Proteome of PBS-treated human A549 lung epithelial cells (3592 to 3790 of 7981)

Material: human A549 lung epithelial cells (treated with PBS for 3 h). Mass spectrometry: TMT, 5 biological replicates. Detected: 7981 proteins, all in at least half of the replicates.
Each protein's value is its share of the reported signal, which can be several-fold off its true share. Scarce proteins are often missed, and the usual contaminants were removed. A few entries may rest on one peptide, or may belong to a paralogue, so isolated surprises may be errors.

| rank | gene name | protein name | share (ppm) |
| --- | --- | --- | --- |
| 3592 | TMEM43 | Transmembrane protein 43 | 69 |
| 3593 | SDCBP | Syntenin-1 | 69 |
| 3594 | SAP130 | Histone deacetylase complex subunit SAP130 | 69 |
| 3595 | INTS11 | Integrator complex subunit 11 | 69 |
| 3596 | RBFA | Putative ribosome-binding factor A, mitochondrial | 69 |
| 3597 | A8K378 |  | 69 |
| 3598 | ADI1 | Acireductone dioxygenase | 68 |
| 3599 | GABARAP | Gamma-aminobutyric acid receptor-associated protein | 68 |
| 3600 | VPS16 | Vacuolar protein sorting-associated protein 16 homolog | 68 |
| 3601 | TFAP4 | Transcription factor AP-4 | 68 |
| 3602 | NUMBL | Numb-like protein | 68 |
| 3603 | CLASRP | CLK4-associating serine/arginine rich protein | 68 |
| 3604 | MT2A | Metallothionein-2 | 68 |
| 3605 | RUSF1 | RUS family member 1 | 68 |
| 3606 | CDC23 | Cell division cycle protein 23 homolog | 68 |
| 3607 | MRPS11 | Small ribosomal subunit protein uS11m | 68 |
| 3608 | DPH2 | 2-(3-amino-3-carboxypropyl)histidine synthase subunit 2 | 68 |
| 3609 | HEBP1 | Heme-binding protein 1 | 68 |
| 3610 | B7Z433 |  | 68 |
| 3611 | GM2A | Ganglioside GM2 activator | 68 |
| 3612 | PTPRJ | Receptor-type tyrosine-protein phosphatase eta | 68 |
| 3613 | SYNE2 | Nesprin-2 | 68 |
| 3614 | ZDHHC5 | Palmitoyltransferase ZDHHC5 | 68 |
| 3615 | ALG5 | Dolichyl-phosphate beta-glucosyltransferase | 68 |
| 3616 | TMED5 | Transmembrane emp24 domain-containing protein 5 | 68 |
| 3617 | CYP24A1 | 1,25-dihydroxyvitamin D(3) 24-hydroxylase, mitochondrial | 68 |
| 3618 | PITHD1 | PITH domain-containing protein 1 | 68 |
| 3619 | GPX1 | Glutathione peroxidase 1 | 68 |
| 3620 | NDUFAB1 | Acyl carrier protein, mitochondrial | 68 |
| 3621 | SMAP1 | Stromal membrane-associated protein 1 | 68 |
| 3622 | TMSB10 | Thymosin beta-10 | 68 |
| 3623 | APLP2 | Amyloid beta precursor like protein 2 | 68 |
| 3624 | BRD9 | Bromodomain-containing protein 9 | 68 |
| 3625 | COG3 | Conserved oligomeric Golgi complex subunit 3 | 68 |
| 3626 | ZNF330 | Zinc finger protein 330 | 68 |
| 3627 | CPNE2 | Copine-2 | 68 |
| 3628 | CDC42EP1 | Cdc42 effector protein 1 | 68 |
| 3629 | POLR1D | DNA-directed RNA polymerases I and III subunit RPAC2 | 67 |
| 3630 | hsa:128308 |  | 67 |
| 3631 | GINS1 | DNA replication complex GINS protein PSF1 | 67 |
| 3632 | hsa:5531 |  | 67 |
| 3633 | ERCC4 | DNA repair endonuclease XPF | 67 |
| 3634 | CDC20 | Cell division cycle protein 20 homolog | 67 |
| 3635 | B4DKR2 |  | 67 |
| 3636 | AKIRIN2 | Akirin-2 | 67 |
| 3637 | NELFB | Negative elongation factor B | 67 |
| 3638 | RRP9 | U3 small nucleolar RNA-interacting protein 2 | 67 |
| 3639 | HS1BP3 | HCLS1-binding protein 3 | 67 |
| 3640 | IAH1 | Isoamyl acetate-hydrolyzing esterase 1 homolog | 67 |
| 3641 | OTUD5 | OTU domain-containing protein 5 | 67 |
| 3642 | COMMD6 | COMM domain-containing protein 6 | 67 |
| 3643 | CIC | Protein capicua homolog | 67 |
| 3644 | CASKIN2 | Caskin-2 | 67 |
| 3645 | PHF20L1 | PHD finger protein 20-like protein 1 | 67 |
| 3646 | PLCH1 | 1-phosphatidylinositol 4,5-bisphosphate phosphodiesterase eta-1 | 67 |
| 3647 | TMA7 | Translation machinery-associated protein 7 | 67 |
| 3648 | PDCD2 | Programmed cell death protein 2 | 67 |
| 3649 | STK26 | Serine/threonine-protein kinase 26 | 67 |
| 3650 | UEVLD | Ubiquitin-conjugating enzyme E2 variant 3 | 67 |
| 3651 | ING5 | Inhibitor of growth protein 5 | 67 |
| 3652 | SSNA1 | Microtubule nucleation factor SSNA1 | 67 |
| 3653 | NHSL1 | NHS-like protein 1 | 67 |
| 3654 | AKR1C2 | Aldo-keto reductase family 1 member C2 | 67 |
| 3655 | ABT1 | Activator of basal transcription 1 | 67 |
| 3656 | LRRC1 | Leucine-rich repeat-containing protein 1 | 67 |
| 3657 | E9PAN9 |  | 66 |
| 3658 | C1orf50 | Uncharacterized protein C1orf50 | 66 |
| 3659 | CSNK1A1 | Casein kinase I isoform alpha | 66 |
| 3660 | NUDT15 | Nucleotide triphosphate diphosphatase NUDT15 | 66 |
| 3661 | SYNJ2 | Synaptojanin-2 | 66 |
| 3662 | LRWD1 | Leucine-rich repeat and WD repeat-containing protein 1 | 66 |
| 3663 | UFSP2 | Ufm1-specific protease 2 | 66 |
| 3664 | TRIP6 | Thyroid receptor-interacting protein 6 | 66 |
| 3665 | ZZEF1 | Zinc finger ZZ-type and EF-hand domain-containing protein 1 | 66 |
| 3666 | IGFBP3 | Insulin-like growth factor-binding protein 3 | 66 |
| 3667 | INTS3 | Integrator complex subunit 3 | 66 |
| 3668 | MRPL20 | Large ribosomal subunit protein bL20m | 66 |
| 3669 | GMDS | GDP-mannose 4,6 dehydratase | 66 |
| 3670 | NUFIP1 | FMR1-interacting protein NUFIP1 | 66 |
| 3671 | DPM1 | Dolichol-phosphate mannosyltransferase subunit 1 | 66 |
| 3672 | D3DPS0 |  | 66 |
| 3673 | POLR3G | DNA-directed RNA polymerase III subunit RPC7 | 66 |
| 3674 | RABGAP1 | Rab GTPase-activating protein 1 | 66 |
| 3675 | NOSTRIN | Nostrin | 66 |
| 3676 | KCTD10 | BTB/POZ domain-containing adapter for CUL3-mediated RhoA degradation protein 3 | 66 |
| 3677 | NFATC3 | Nuclear factor of activated T-cells, cytoplasmic 3 | 66 |
| 3678 | ABHD12 | Lysophosphatidylserine lipase ABHD12 | 66 |
| 3679 | CUSTOS | Protein CUSTOS | 66 |
| 3680 | HMG20A | High mobility group protein 20A | 66 |
| 3681 | RNF14 | E3 ubiquitin-protein ligase RNF14 | 66 |
| 3682 | HEATR3 | HEAT repeat-containing protein 3 | 66 |
| 3683 | GALNS | N-acetylgalactosamine-6-sulfatase | 66 |
| 3684 | FUCA2 | Plasma alpha-L-fucosidase | 66 |
| 3685 | RIOX1 | Ribosomal oxygenase 1 | 66 |
| 3686 | CIB1 | Calcium and integrin-binding protein 1 | 66 |
| 3687 | AMOTL2 | Angiomotin-like protein 2 | 66 |
| 3688 | G3XAB3 |  | 66 |
| 3689 | TAF9B | Transcription initiation factor TFIID subunit 9B | 66 |
| 3690 | AMPD2 | AMP deaminase 2 | 66 |
| 3691 | TIMM9 | Mitochondrial import inner membrane translocase subunit Tim9 | 66 |
| 3692 | MMTAG2 | Multiple myeloma tumor-associated protein 2 | 66 |
| 3693 | C19orf47 | Uncharacterized protein C19orf47 | 66 |
| 3694 | GCFC2 | Intron Large complex component GCFC2 | 65 |
| 3695 | RNF220 | E3 ubiquitin-protein ligase RNF220 | 65 |
| 3696 | PSMG1 | Proteasome assembly chaperone 1 | 65 |
| 3697 | TST | Thiosulfate sulfurtransferase | 65 |
| 3698 | PFKFB2 | 6-phosphofructo-2-kinase/fructose-2,6-bisphosphatase 2 | 65 |
| 3699 | COBLL1 | Cordon-bleu protein-like 1 | 65 |
| 3700 | ADO | 2-aminoethanethiol dioxygenase | 65 |
| 3701 | CDK2 | Cyclin-dependent kinase 2 | 65 |
| 3702 | ZNF503 | Zinc finger protein 503 | 65 |
| 3703 | RBMS1 | RNA-binding motif, single-stranded-interacting protein 1 | 65 |
| 3704 | NUP58 | Nucleoporin p58/p45 | 65 |
| 3705 | PMS1 | PMS1 protein homolog 1 | 65 |
| 3706 | AFG2B | ATPase family gene 2 protein homolog B | 65 |
| 3707 | B2RBX2 |  | 65 |
| 3708 | SLC2A1 | Solute carrier family 2, facilitated glucose transporter member 1 | 65 |
| 3709 | SURF2 | Surfeit locus protein 2 | 65 |
| 3710 | SLBP | Histone RNA hairpin-binding protein | 65 |
| 3711 | ADAM10 | Disintegrin and metalloproteinase domain-containing protein 10 | 65 |
| 3712 | RSRC1 | Serine/Arginine-related protein 53 | 65 |
| 3713 | ANAPC5 | Anaphase-promoting complex subunit 5 | 65 |
| 3714 | PLD1 | Phospholipase D1 | 65 |
| 3715 | YTHDC2 | 3'-5' RNA helicase YTHDC2 | 64 |
| 3716 | NCOA2 | Nuclear receptor coactivator 2 | 64 |
| 3717 | PRORP | Mitochondrial ribonuclease P catalytic subunit | 64 |
| 3718 | POLR2F | DNA-directed RNA polymerases I, II, and III subunit RPABC2 | 64 |
| 3719 | WIPF2 | WAS/WASL-interacting protein family member 2 | 64 |
| 3720 | ERCC2 | General transcription and DNA repair factor IIH helicase subunit XPD | 64 |
| 3721 | SLC4A7 | Sodium bicarbonate cotransporter 3 | 64 |
| 3722 | EML2 | Echinoderm microtubule-associated protein-like 2 | 64 |
| 3723 | RIPK2 | Receptor-interacting serine/threonine-protein kinase 2 | 64 |
| 3724 | PICALM | Phosphatidylinositol-binding clathrin assembly protein | 64 |
| 3725 | SEC61A1 | Protein transport protein Sec61 subunit alpha isoform 1 | 64 |
| 3726 | FDFT1 | Squalene synthase | 64 |
| 3727 | POLR2M | DNA-directed RNA polymerase II subunit GRINL1A | 64 |
| 3728 | PSD3 | PH and SEC7 domain-containing protein 3 | 64 |
| 3729 | A5CVC8 |  | 64 |
| 3730 | GDAP1 | Ganglioside-induced differentiation-associated protein 1 | 64 |
| 3731 | LCLAT1 | Lysocardiolipin acyltransferase 1 | 64 |
| 3732 | PANK4 | 4'-phosphopantetheine phosphatase | 64 |
| 3733 | SNAPIN | SNARE-associated protein Snapin | 64 |
| 3734 | GPATCH11 | G patch domain-containing protein 11 | 64 |
| 3735 | METTL13 | eEF1A lysine and N-terminal methyltransferase | 64 |
| 3736 | SMPD4 | Sphingomyelin phosphodiesterase 4 | 64 |
| 3737 | TBC1D5 | TBC1 domain family member 5 | 64 |
| 3738 | NAA30 | N-alpha-acetyltransferase 30 | 64 |
| 3739 | RBMXL1 | RNA binding motif protein, X-linked-like-1 | 64 |
| 3740 | SLFN5 | Schlafen family member 5 | 64 |
| 3741 | FIBP | Acidic fibroblast growth factor intracellular-binding protein | 64 |
| 3742 | PHLDA3 | Pleckstrin homology-like domain family A member 3 | 64 |
| 3743 | HAUS4 | HAUS augmin-like complex subunit 4 | 64 |
| 3744 | hsa:10262 |  | 64 |
| 3745 | NDUFAF7 | Protein arginine methyltransferase NDUFAF7, mitochondrial | 64 |
| 3746 | R3HDM1 | R3H domain-containing protein 1 | 64 |
| 3747 | MCM3AP | Germinal-center associated nuclear protein | 64 |
| 3748 | LACTB | Serine beta-lactamase-like protein LACTB, mitochondrial | 64 |
| 3749 | AFAP1 | Actin filament-associated protein 1 | 63 |
| 3750 | WDR4 | tRNA (guanine-N(7)-)-methyltransferase non-catalytic subunit WDR4 | 63 |
| 3751 | NAV1 | Neuron navigator 1 | 63 |
| 3752 | A8K8R6 |  | 63 |
| 3753 | ARRB1 | Beta-arrestin-1 | 63 |
| 3754 | hsa:9857 |  | 63 |
| 3755 | A4FTY2 |  | 63 |
| 3756 | VPS37B | Vacuolar protein sorting-associated protein 37B | 63 |
| 3757 | NECTIN2 | Nectin-2 | 63 |
| 3758 | TMED9 | Transmembrane emp24 domain-containing protein 9 | 63 |
| 3759 | STX3 | Syntaxin-3 | 63 |
| 3760 | CDCA7L | Cell division cycle-associated 7-like protein | 63 |
| 3761 | A8K7B6 |  | 63 |
| 3762 | MIS18BP1 | Mis18-binding protein 1 | 63 |
| 3763 | SLC4A2 | Anion exchange protein 2 | 63 |
| 3764 | B0LPF8 |  | 63 |
| 3765 | PPP6R1 | Serine/threonine-protein phosphatase 6 regulatory subunit 1 | 63 |
| 3766 | RPP38 | Ribonuclease P protein subunit p38 | 63 |
| 3767 | OTUD7B | OTU domain-containing protein 7B | 63 |
| 3768 | AGO2 | Protein argonaute-2 | 63 |
| 3769 | SMTN | Smoothelin | 63 |
| 3770 | RB1CC1 | RB1-inducible coiled-coil protein 1 | 63 |
| 3771 | CHEK2 | Serine/threonine-protein kinase Chk2 | 63 |
| 3772 | SLC25A19 | Mitochondrial thiamine pyrophosphate carrier | 63 |
| 3773 | ATP11C | Phospholipid-transporting ATPase IG | 63 |
| 3774 | TNIP1 | TNFAIP3-interacting protein 1 | 63 |
| 3775 | CKMT1A | Creatine kinase U-type, mitochondrial | 63 |
| 3776 | TOM1 | Target of Myb1 membrane trafficking protein | 63 |
| 3777 | CBX2 | Chromobox protein homolog 2 | 63 |
| 3778 | NBAS | NBAS subunit of NRZ tethering complex | 63 |
| 3779 | ATOX1 | Copper transport protein ATOX1 | 63 |
| 3780 | B4DPT0 |  | 63 |
| 3781 | PPCS | Phosphopantothenate--cysteine ligase | 63 |
| 3782 | FIS1 | Mitochondrial fission 1 protein | 63 |
| 3783 | F11R | Junctional adhesion molecule A | 63 |
| 3784 | VRK2 | Serine/threonine-protein kinase VRK2 | 63 |
| 3785 | CMSS1 | Protein CMSS1 | 63 |
| 3786 | KLC4 | Kinesin light chain 4 | 63 |
| 3787 | DDX28 | Probable ATP-dependent RNA helicase DDX28 | 62 |
| 3788 | KIRREL1 | Kin of IRRE-like protein 1 | 62 |
| 3789 | SPIN1 | Spindlin-1 | 62 |
| 3790 | B4DY24 |  | 62 |